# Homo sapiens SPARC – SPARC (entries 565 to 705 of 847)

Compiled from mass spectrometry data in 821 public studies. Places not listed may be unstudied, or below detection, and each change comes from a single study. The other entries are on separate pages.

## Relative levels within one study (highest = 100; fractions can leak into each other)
HCC2157 cells 100, BT-549 cells 33, HCC1937 cells 20, MDA-MB-468 cells 16, down to SUM185PE cells 15
neural progenitor cells 100, cortical neurons 37, induced pluripotent stem cells 25
foreskin fibroblasts 100, embryoid bodies 58, induced pluripotent stem cells 25
induced pluripotent stem cells 100, HT-29 cells 5, RKO cells 4
foreskin fibroblasts 100, embryoid bodies 45, embryonic stem cells 27
foreskin fibroblasts 100, embryonic stem cells 37, embryoid bodies 36
ME-1 cells 100, SD-1 cells 43, SKM-1 cells 40, THP-1 cells 38, down to OCI-AML2 cells 4
SH-4 cells 100, RPMI-7951 cells 84, SK-MEL-3 cells 56, A375 cells 36, down to SK-MEL-1 cells 16
ALL-PO cells 100, COG-LL-356h cells 96, TMD5 cells 86, SUP-B15 cells 81, down to P30-OHKUBO cells 9
COR-L24 cells 100
foreskin fibroblasts 100, 2102Ep cells 59, embryonic stem cells 19
iPSC-derived endothelial cells 100, HUVEC 84, induced pluripotent stem cells 5
SK-N-AS cells 100, CAL-33 cells 19, Jurkat cells 3, HEK293T cells 2
adipocytes 100, white adipose tissue 72, stromal vascular fraction 37
U2OS cells 100, RPE1 cells 82, HEK293T cells 5, HCT116 cells 3
SNU-182 cells 100, SNU-387 cells 38, HLE cells 12, HLF cells 12, down to HepG2 cells 1
LPS141 cells 100, BLM cells 98, SK-MEL-147 cells 72, SK-MEL-2 cells 43, down to K562 cells 2
cancer-associated fibroblasts culture medium 100, lung cancer cell lines culture medium 15, colorectal cancer cell lines culture medium 15, pancreatic cancer cell lines culture medium 13
GAMG cells 100, U2OS cells 67, MCF7 cells 1, HepG2 cells 1, down to HEK293 cells 1
SNU-182 cells 100, SNU-387 cells 37, HLE cells 12, HLF cells 12, down to HepG2 cells 1
NCI-H1975 cells culture medium 100, NCI-H1437 cells culture medium 1, NCI-H23 cells culture medium 1
GIN8 cells 100, astrocytes 93, GIN28 cells 70, GIN31 cells 39
pancreatic stellate cells 100, PANC-1 and stellate cell co-culture 30
pancreatic stellate cells 100, PANC-1 and stellate cell co-culture 19
KURAMOCHI cells 100, A2780 cells 98, JHOC-5 cells 85, SK-OV-3 cells 46, down to CaOV3 cells 21
fractions of neural stem cells: cytosol 100, whole 97, nucleus 32
BT-549 cells 100, MDA-MB-231 cells 2, MCF10A cells 2
fractions of HEK293T cells: REEP5-positive ER membrane vesicles 100, microsomes 18, whole 9
fractions of aorta: anion exchange early peak 100, anion exchange late peak 9, whole extract 5
fractions of MDA-MB-231 cells: large extracellular vesicles 100, motile vesicles 12, small extracellular vesicles 8, blebbisomes 5

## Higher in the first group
human 1BR3-hTERT immortalized fibroblasts; 6 Gy irradiation (48 h) vs untreated, in PBRM1 knockout cells: 1.7-fold (n=2)
human A375 melanoma cells; A922500 (DGAT1 inhibitor, 72 h) vs untreated: 2.1-fold (n=3)
BRAF-inhibitor-resistant human A375R melanoma cells selected with PLX4032 vs human A375 melanoma cells; BRAF-inhibitor-resistant A375R vs parental A375, both DMSO-treated: 2.3-fold (n=4)
human A673 Ewing sarcoma cells with doxycycline-inducible EWSR1-FLI1 shRNA; doxycycline-induced EWSR1-FLI1 knockdown vs untreated: 1.7-fold (n=3)
adrenal gland tissue from children; adrenocortical tumour vs normal adrenal tissue: 2.7-fold (n=32)
human ASC/TERT1 adipose-derived mesenchymal stem cells carrying an empty vector; osteogenic induction for 14 days vs growth medium (day 0), mock control cells: 3.6-fold (n=3)
human ASC/TERT1 adipose-derived mesenchymal stem cells carrying a control shRNA vector; osteogenic induction for 14 days vs growth medium (day 0), control shRNA cells: 3.1-fold (n=3)
blood plasma fractions of elderly patients after depletion of abundant proteins; activated platelet-rich plasma vs platelet-poor plasma: 1.7-fold (n=32)
blood plasma from adult humans; pulmonary arterial hypertension vs healthy control: 1.5-fold (n=76)
serum from mothers in a mother-infant cohort; 3 months postpartum vs third trimester of pregnancy: 1.5-fold (n=22)
brain tissue from human donors; c9+FTLD-TDP vs healthy control: 1.9-fold (n=10)
human BT-549 breast cancer cells vs human MCF-10A breast epithelial cells; BT-549 triple-negative breast cancer cells vs non-tumorigenic MCF-10A cells: 44-fold (n=9)
brain microvessels isolated from post-mortem human cortex; development group (neonates and infants) vs children and adults: 2-fold (n=10)
human CHLA-10 Ewing sarcoma cells with doxycycline-inducible EWSR1-FLI1 shRNA; doxycycline-induced EWSR1-FLI1 knockdown vs untreated: 2-fold (n=3)
formalin-fixed paraffin-embedded tissue from colorectal cancer patients; primary colorectal cancer tumour vs normal colon tissue: quantified only in primary tumour (n=16)
colon tissue from colorectal cancer patients; colorectal cancer tumor vs adjacent normal tissue: 2.3-fold (n=45)
colon mucosa from surgical resections of humans; inflamed Crohn's disease vs non-IBD control: 5.4-fold (n=8)
colorectal carcinoma tissue vs colorectal adenoma tissue; colorectal cancer vs adenoma: 3.5-fold (n=30)
conditioned basal media from primary human coronary artery smooth muscle cells; wild-type anastellin (30 µM, 24 h) vs untreated: 1.7-fold (n=3)
conditioned basal media from primary human coronary artery smooth muscle cells; L37AY40A mutant anastellin (30 µM, 24 h) vs untreated: 4-fold (n=3)
normal human dermal fibroblasts cultured in vitro; conversion into adipocyte-like cells vs non-converted fibroblasts: 2.1-fold (n=6)
human neocortex-derived neuroepithelial stem cell cultures; 30 days of differentiation vs undifferentiated stem cells: 2-fold (n=3)
human neocortex-derived neuroepithelial stem cell cultures; 60 days of differentiation vs undifferentiated stem cells: 2.7-fold (n=3)
human neocortex-derived neuroepithelial stem cell cultures; 90 days of differentiation vs undifferentiated stem cells: 1.5-fold (n=3)
human neocortex-derived neuroepithelial stem cell cultures; 120 days of differentiation vs undifferentiated stem cells: 2.5-fold (n=2)
embryoid bodies differentiated from human hi12 iPSCs vs human hi12 induced pluripotent stem cells; embryoid bodies vs iPSCs: 2.2-fold (n=3)
embryoid bodies differentiated from human H9 embryonic stem cells vs human H9 embryonic stem cells; embryoid body differentiation vs undifferentiated stem cells: 1.6-fold (n=3)
human EW-22 Ewing sarcoma cells with doxycycline-inducible EWSR1-FLI1 shRNA; doxycycline-induced EWSR1-FLI1 knockdown vs untreated: 1.8-fold (n=3)
human foreskin fibroblasts (HFF); 1 uM niclosamide vs DMSO: 2.2-fold (n=3, technical repeats)
human foreskin fibroblasts (HFF); 10 uM niclosamide vs DMSO: 3.4-fold (n=3, technical repeats)
conditioned medium of patient-derived human glioblastoma cell lines MGG4, MGG6 and MGG8; differentiated glioma cells vs glioma stem-like cells: 3.8-fold (n=3)
patient-derived GNS166 glioma stem cells; 5 µM DDI199 (48 h) vs untreated: 2.1-fold (n=3)
human GSC456 glioblastoma stem cells; YRDC knockdown vs control knockdown, both in high threonine medium: 2.1-fold (n=4)
human H460 lung cancer cells; TM9SF2 knockdown vs non-targeting shRNA control: 1.6-fold (n=3)
human HEK293 cells; AOX expression in COX6B1 knockout vs COX6B1 knockout: 2-fold (n=3)
human HEK293 cells; ATP5F1B knockout vs wild type: 2.7-fold (n=3)
human HEK293 cells; SDHA knockout vs control: 1.9-fold (n=3)
human HEK293T cells; chronic heat stress 39 °C for 4 days vs 37 °C, wild type: 3-fold (n=3)
human HEK293T cells; chronic heat stress 39 °C for 4 days vs 37 °C, Hsp90α knockout: 3-fold (n=3)
human HEK293T cells; chronic heat stress 39 °C for 4 days vs 37 °C, Hsp90β knockout: 2.1-fold (n=3)
human induced pluripotent stem cells undergoing hepatogenic differentiation; day 12 of hepatogenic differentiation vs day 0 undifferentiated: 8.3-fold (n=4)
human induced pluripotent stem cells undergoing hepatogenic differentiation; day 12 of HC3X differentiation vs day 0 undifferentiated: 5.1-fold (n=4)
human embryonic stem cell-derived skeletal muscle myotubes (GENEA016 line) differentiated in culture; testosterone, follistatin and myokine cocktail combined vs untreated: 1.7-fold (n=3)
human HFFF-TERT fibroblasts; MG132 (from 2 h after infection) vs no MG132, in vaccinia virus infection at 12 h: 1.7-fold (n=3)
human Hs578T breast cancer cells; CD44 siRNA knockdown vs control: 1.4-fold (n=3)
human hTERT RPE-1 retinal pigment epithelial cells; ionizing radiation-induced senescence vs proliferating cells: 3.7-fold (n=4)
human Huh7 cells; 10 µM DUBTAC A1 (48 h) vs DMSO: 2-fold (n=3)
human Huh7 hepatoma cells; 1 mM FAC with copper vs untreated: 1.5-fold (n=4)
proliferative early-passage human IMR90 lung fibroblasts; DMAG-17 (3 days) vs untreated: 2.6-fold (n=3)
induced hepatocytes differentiated from human iPSCs in culture vs human induced pluripotent stem cells; induced hepatocytes vs iPSCs, both control: 3.3-fold (n=5)
H9 human embryonic stem cells differentiating into induced neurons by NGN2 induction; day 1 vs day 0 of neuronal differentiation: 2.8-fold (n=2)
H9 human embryonic stem cells differentiating into induced neurons by NGN2 induction; day 2 vs day 0 of neuronal differentiation: 2.6-fold (n=2)
H9 human embryonic stem cells differentiating into induced neurons by NGN2 induction; day 4 vs day 0 of neuronal differentiation: 2.4-fold (n=2)
H9 human embryonic stem cells differentiating into induced neurons by NGN2 induction; day 6 vs day 0 of neuronal differentiation: 2.4-fold (n=2); this study has 9 more such comparisons
human H9 embryonic stem cell-derived induced neurons at day 20 of differentiation; ATG12 knockout vs wild type: 1.3-fold (n=4)
decellularized extracellular matrix deposited by iPSC-derived cardiac fibroblasts; pro-fibrotic conditions (no bFGF, higher seeding density) vs control (bFGF): 6.1-fold (n=3)
human iPSC-derived cardiomyocytes; day 60 vs day 5 of maturation, cTnC D65A mutant: 2.2-fold (n=3)
human iPSC-derived endothelial cells vs human induced pluripotent stem cells; iPSC-derived endothelial cells (day 21) vs undifferentiated iPSCs: 18-fold (n=3)
human induced pluripotent stem cells differentiated into keratinocytes in culture; day 17 of differentiation vs day 0: 4.2-fold (n=5)
human KOLF2.1J iPSCs differentiated into neurons in culture; day 3 of neuronal differentiation vs undifferentiated iPSCs: 1.7-fold (n=5)
human NGN3-inducible iPSC-derived neurons (NGN3m line) differentiated in culture; day 3 vs day 0 of doxycycline-induced NGN3 differentiation: 4.1-fold (n=3)
human NGN3-inducible iPSC-derived neurons (NGN3m line) differentiated in culture; day 5 vs day 0 of doxycycline-induced NGN3 differentiation: 2.8-fold (n=3)
human Ff-I01 iPSCs differentiated into hepatocyte-like cells in 2D culture; day 9 of differentiation vs day 0 iPSCs: 2.8-fold (n=3)
human Ff-I01 iPSCs differentiated into hepatocyte-like cells in 2D culture; day 11 of differentiation vs day 0 iPSCs: 6.2-fold (n=3)
human Ff-I01 iPSCs differentiated into hepatocyte-like cells in 2D culture; day 13 of differentiation vs day 0 iPSCs: 16-fold (n=3)
human Ff-I01 iPSCs differentiated into hepatocyte-like cells in 2D culture; day 17 of differentiation vs day 0 iPSCs: 5.9-fold (n=2)
human Ff-I01 iPSCs differentiated into hepatocyte-like cells in 2D culture; day 21 of differentiation vs day 0 iPSCs: 2.5-fold (n=3)
human K029A melanoma cells; pitavastatin (24 h) vs DMSO, in BRAF-inhibitor resistant cells: 5.7-fold (n=3)
chronically BRAF-inhibitor adapted human K029A melanoma cells; pitavastatin (24 h) vs DMSO, in LacZ-expressing cells: 2.8-fold (n=3)
culture medium of human kidney PDGFRβ+ mesenchymal cells; TGF-β1 (48 h) vs untreated: 1.9-fold (n=3)
culture medium of human kidney PDGFRβ+ mesenchymal cells; TGF-β1 (72 h) vs untreated: 1.7-fold (n=3)
culture medium of human kidney PDGFRβ+ mesenchymal cells; TGF-β1 (96 h) vs untreated: 1.9-fold (n=3)
immortalized human KM155C25 skeletal muscle satellite cells; differentiation day 1 (24 h) vs proliferating myoblasts (day -1): 1.5-fold (n=3)
immortalized human KM155C25 skeletal muscle satellite cells; differentiation day 2 (48 h) vs proliferating myoblasts (day -1): 1.5-fold (n=3)
immortalized human KM155C25 skeletal muscle satellite cells; differentiation day 3 (72 h) vs proliferating myoblasts (day -1): 2-fold (n=3)
immortalized human KM155C25 skeletal muscle satellite cells; differentiation day 4 (96 h) vs proliferating myoblasts (day -1): 2.6-fold (n=3)
liver tissue from patients with hepatocellular carcinoma; hepatocellular carcinoma tumor vs adjacent non-tumor tissue: 4.6-fold (n=124)
formalin-fixed paraffin-embedded liver tissue from patients with hepatocellular carcinoma; lymphocyte-rich hepatocellular carcinoma vs adjacent normal tissue: 1.5-fold (n=13)
human LX2 hepatic stellate cells; TGFb vs serum-free medium alone: 2.1-fold (n=3)
conditioned medium of human LX-2 hepatic stellate cell line; TGF-β1 vs untreated: 3.2-fold (n=4)
human MDA-MB-231 triple-negative breast cancer cells; cisplatin-resistant vs cisplatin-sensitive: 2.6-fold (n=3)
human MDA-MB-231 triple-negative breast cancer cells; cisplatin-resistant vs cisplatin-sensitive: 2.4-fold (n=3)
human MHH-ES-1 Ewing sarcoma cells with doxycycline-inducible EWSR1-FLI1 shRNA; doxycycline-induced EWSR1-FLI1 knockdown vs untreated: 1.8-fold (n=3)
primary human myotubes differentiated in culture from skeletal muscle myoblasts in serum-free medium; IGF1 supplementation vs none, day 3 of differentiation: 1.5-fold (n=4)
primary human myotubes differentiated in culture from skeletal muscle myoblasts in serum-free medium; IGF1 supplementation vs none, day 5 of differentiation: 2.4-fold (n=4)
primary human myotubes differentiated in culture from skeletal muscle myoblasts in serum-free medium; IGF1 supplementation vs none, day 7 of differentiation: 2.3-fold (n=4)
primary human myotubes differentiated in culture from skeletal muscle myoblasts in serum-free medium; IGF1 supplementation vs none, day 8 of differentiation: 2.6-fold (n=4); this study has 4 more such comparisons
conditioned medium of immortalized Duchenne muscular dystrophy human myotubes; TGFb1 (20 ng/ml, 5 h) vs untreated, both with SETDB1 knockdown: 1.6-fold (n=3)
neural progenitor cells differentiated from human induced pluripotent stem cells vs human induced pluripotent stem cells; neural progenitor cells vs pluripotent stem cells: 3.8-fold (n=6)
human OVCAR3 ovarian cancer cells; wheldone (1 µM, 24 h) vs DMSO: 2.5-fold (n=3)
human pancreatic ductal adenocarcinoma cells; sotorasib plus JWJ-01-306 vs sotorasib alone (5 days): 2.3-fold (n=3)
pancreatic cells differentiated in vitro from human embryonic stem cell line HUES8; day 59 duct-like organoids vs day 13 pancreatic progenitors: 1.5-fold (n=3)
human PC3 prostate cancer cells vs human RWPE-1 benign prostate epithelial cells; PC3 prostate cancer cells vs benign RWPE-1 cells, both in MEM: quantified only in PC3 (n=3)
human POE Ewing sarcoma cells with doxycycline-inducible EWSR1-FLI1 shRNA; doxycycline-induced EWSR1-FLI1 knockdown vs untreated: 2.5-fold (n=3)
human RD-ES Ewing sarcoma cells with doxycycline-inducible EWSR1-FLI1 shRNA; doxycycline-induced EWSR1-FLI1 knockdown vs untreated: 1.7-fold (n=3)
human ReNcell neural stem cells differentiated into neurons; day 3 vs day 0 of neuronal induction, 2D culture: 1.7-fold (n=2)
human ReNcell neural stem cells differentiated into neurons; day 8 vs day 0 of neuronal induction, 2D culture: 2.6-fold (n=2)
human ReNcell neural stem cells differentiated into neurons; day 18 vs day 0 of neuronal induction, 2D culture: 1.9-fold (n=2)
human RH-1 Ewing sarcoma cells with doxycycline-inducible EWSR1-FLI1 shRNA; doxycycline-induced EWSR1-FLI1 knockdown vs untreated: 1.9-fold (n=3)
human RPE1 cells arrested in G1 with palbociclib; palbociclib 6 days vs 2 days: 1.3-fold (n=3)
human SH-SY5Y neuroblastoma cells; heterozygous USP7 knockout vs wild type, undifferentiated: 2.2-fold (n=3)
human SK-HEP-1 hepatocellular carcinoma cells; 3D culture vs 2D culture: 2.3-fold (n=4)
human SK-MEL-2 melanoma cells; CDS2 knockout vs control sgRNA: 2.7-fold (n=4)
human SK-MEL-239 BRAF V600E melanoma cells; KSR1 knockout vs parental: 1.7-fold (n=3)
human pluripotent stem cells differentiating into cerebral organoids; 8 days vs 0 min of differentiation: 1.5-fold (n=4)
patient-derived SU-DIPGXIII diffuse midline glioma cells; FB23-2 (8 µM, 24 h) vs DMSO: 1.7-fold (n=3)
human THP-1 leukemia cells; ERAP1 inhibitor compound 3 (10 µM, 6 days) vs DMSO control: 1.5-fold (n=3)
PMA-differentiated human THP-1 macrophages vs human THP-1 cells; PMA-differentiated M0 macrophages vs undifferentiated THP-1 monocytes: 3.1-fold (n=3)
human UM-Chor1 chordoma cells expressing Cas9; TBXT-inhibiting DARPin D4 vs control DARPin E3_5, both with non-targeting sgRNA: 5-fold (n=3)
human UM-Chor1 chordoma cells expressing Cas9; TBXT-inhibiting DARPin D4 vs control DARPin E3_5, both with IGFBP3 knockout: 3.9-fold (n=3)
urine of adult people; CKD stage 5 vs healthy controls: 4.2-fold (n=6)